## Tumor protein, translationally-controlled 1 (TPT1) in Chlorocebus sabaeus

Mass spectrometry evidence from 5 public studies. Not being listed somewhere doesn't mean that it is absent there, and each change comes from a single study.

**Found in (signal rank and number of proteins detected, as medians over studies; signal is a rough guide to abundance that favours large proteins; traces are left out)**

* Vero E6 cells (Chlorocebus sabaeus with Severe acute respiratory syndrome coronavirus 2) — no. 510 of 4300 (4 studies, 130 to 570)
* Vero E6 cells — no. 950 of 5100 (2 studies, 120 to 1800)
* COS-7 cells — no. 1300 of 7900 (1 study)